== PE P-18:1_20:4 ==

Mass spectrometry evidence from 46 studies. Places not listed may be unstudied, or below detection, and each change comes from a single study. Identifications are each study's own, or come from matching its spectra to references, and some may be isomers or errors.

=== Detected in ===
  blood plasma (Homo sapiens): 5 studies
  brain (Mus musculus): 3 studies
  blood plasma (Mus musculus): 3 studies
  liver (Mus musculus): 3 studies
  iPSC-derived microglia (Homo sapiens): 2 studies
  feces (Mus musculus): 2 studies
  bone marrow-derived macrophages (Mus musculus): 2 studies
  right ventricle (Ovis aries): 2 studies
  17CM98 cells (Canis lupus familiaris): 1 study
  Abram cells (Canis lupus familiaris): 1 study
  Angus cells (Canis lupus familiaris): 1 study
  Bliley cells (Canis lupus familiaris): 1 study
  C2 cells (Canis lupus familiaris): 1 study
  CML10C2 cells (Canis lupus familiaris): 1 study
  CML6M cells (Canis lupus familiaris): 1 study
  CMT12 cells (Canis lupus familiaris): 1 study
  CMT27 cells (Canis lupus familiaris): 1 study
  CTAC cells (Canis lupus familiaris): 1 study
  Cindy-HSA cells (Canis lupus familiaris): 1 study
  D17 cells (Canis lupus familiaris): 1 study
  DH82 cells (Canis lupus familiaris): 1 study
  Den-HSA cells (Canis lupus familiaris): 1 study
  Gracie cells (Canis lupus familiaris): 1 study
  HMPOS cells (Canis lupus familiaris): 1 study
  Jones cells (Canis lupus familiaris): 1 study
  Kinsey cells (Canis lupus familiaris): 1 study
  McKinley cells (Canis lupus familiaris): 1 study
  Moresco cells (Canis lupus familiaris): 1 study
  Nike cells (Canis lupus familiaris): 1 study
  OS24 cells (Canis lupus familiaris): 1 study
  OSA8 cells (Canis lupus familiaris): 1 study
  PARKS cells (Canis lupus familiaris): 1 study
  SB cells (Canis lupus familiaris): 1 study
  STSA-1 cells (Canis lupus familiaris): 1 study
  Tyler1 cells (Canis lupus familiaris): 1 study
  Tyler2 cells (Canis lupus familiaris): 1 study
  Yamane cells (Canis lupus familiaris): 1 study
  whole body (Haemonchus contortus): 1 study
  dried blood spots (Homo sapiens): 1 study
  blood serum (Homo sapiens): 1 study
  subcutaneous adipose tissue (Homo sapiens): 1 study
  visceral adipose tissue (Homo sapiens): 1 study
  superior frontal grey matter (Homo sapiens): 1 study
  superior frontal white matter (Homo sapiens): 1 study
  superior parietal grey matter (Homo sapiens): 1 study
  superior parietal white matter (Homo sapiens): 1 study
  hippocampus (Homo sapiens): 1 study
  umbilical cord blood plasma (Homo sapiens): 1 study
  HCT116 spheroids (Homo sapiens): 1 study
  HT-29 spheroids (Homo sapiens): 1 study
  U2OS cells (Homo sapiens): 1 study
  MCF-7 cells (Homo sapiens): 1 study
  T-47D cells (Homo sapiens): 1 study
  A549 cells (Homo sapiens): 1 study
  MIA PaCa-2 cells (Homo sapiens): 1 study
  temporal cortex (Brodmann area 38) (Homo sapiens): 1 study
  HAP1 cells (Homo sapiens): 1 study
  Hep3B cells (Homo sapiens): 1 study
  HEK293 cells (Homo sapiens): 1 study
  HT-1080 cells (Homo sapiens): 1 study
  microglia (Homo sapiens): 1 study
  heart (Mus musculus): 1 study
  embryonic fibroblasts (Mus musculus): 1 study
  inguinal adipose tissue (Mus musculus): 1 study
  perigonadal adipose tissue (Mus musculus): 1 study
  heart ventricle (Mus musculus): 1 study
  liver tumor (Mus musculus): 1 study
  mPDAC1 cells (Mus musculus): 1 study
  pancreatic cancer cells (Mus musculus): 1 study
  cerebrum (Mus musculus): 1 study
  microglia (Mus musculus): 1 study
  CD8+ T cells (Mus musculus): 1 study
  cortex (Mus musculus): 1 study
  spleen (Myotis lucifugus): 1 study
  spleen (Myotis lucifugus with Pseudogymnoascus destructans): 1 study
  white adipose tissue (Myotis lucifugus): 1 study

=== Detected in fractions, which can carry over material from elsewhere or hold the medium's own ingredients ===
  skeletal muscle, mitochondria (Homo sapiens): 1 study
  kidney cortex, mitochondria (Rattus norvegicus): 1 study

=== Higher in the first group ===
  dnPI3K transgene (homozygous) vs non-transgenic, females [atria of approximately 20-week-old female FVB/N mice]: 1.6x (n=10)
  dnPI3K transgene (homozygous) vs non-transgenic, males [atria of approximately 20-week-old male FVB/N mice]: 1.6x (n=7)
  TLR7 ligand (24 h) vs untreated [bone marrow-derived macrophages differentiated in culture from C57BL/6J mice]: 1.5x (n=4)
  high-cellulose purified diet with 1.9% inulin vs low-fiber purified diet, both with anti-PD-1 [feces of female C57BL/6J mice bearing subcutaneous tumors]: 3.7x (n=6)
  dilated cardiomyopathy vs non-transgenic, both on standard chow [ventricles of 26-week-old female mice]: 2.1x (n=8)
  alkylglycerol diet vs standard chow, in dilated cardiomyopathy [ventricles of 26-week-old female mice]: 1.7x (n=7)
  alkylglycerol diet vs standard chow, in non-transgenic mice [ventricles of 26-week-old female mice]: 2.1x (n=11)
  dilated cardiomyopathy vs non-transgenic, both on standard chow [ventricles of 26-week-old male mice]: 1.9x (n=7)
  alkylglycerol diet vs standard chow, in non-transgenic mice [ventricles of 26-week-old male mice]: 1.7x (n=7)
  chronic 10% CCl4 vs olive oil control [liver of adult male mice]: 1.6x (n=6)
  giredestrant (7 days) vs DMSO [human MCF-7 breast cancer cells]: 3.8x (n=4)
  giredestrant (14 days) vs DMSO [human MCF-7 breast cancer cells]: 3.5x (n=4)
  giredestrant (1 nM, 7 days) vs DMSO [human MCF-7 breast cancer cells]: 3.6x (n=4)
  palbociclib (200 nM, 7 days) vs DMSO [human MCF-7 breast cancer cells]: 2x (n=4)
  giredestrant plus palbociclib (7 days) vs DMSO [human MCF-7 breast cancer cells]: 6.3x (n=4)
  giredestrant (1 nM, 7 days) vs DMSO [human T-47D breast cancer cells]: 1.7x (n=4)
  palbociclib (200 nM, 7 days) vs DMSO [human T-47D breast cancer cells]: 1.7x (n=4)
  giredestrant plus palbociclib (7 days) vs DMSO [human T-47D breast cancer cells]: 2.8x (n=4)

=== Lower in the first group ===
  TLR4 ligand (48 h) vs no ligand, both preloaded with acetylated LDL [bone marrow-derived macrophages from male C57BL/6J mice]: 1.9x (n=4)
  TLR4 ligand plus interferon-gamma vs untreated, in IFNAR knockout cells [bone marrow-derived macrophages from C57BL/6J mice, IFNAR knockout]: 2.2x (n=4)
  LPS plus IFNγ vs untreated [bone marrow-derived macrophages from mice]: 5.1x (n=4)
  Fads2 knockout vs wild type [brain of 8-10 week old male C57BL/6J mice]: 1.5x (n=3)
  grain-based chow vs low-fiber purified diet, both with anti-PD-1 [feces of female C57BL/6J mice bearing subcutaneous tumors]: 58x (n=6)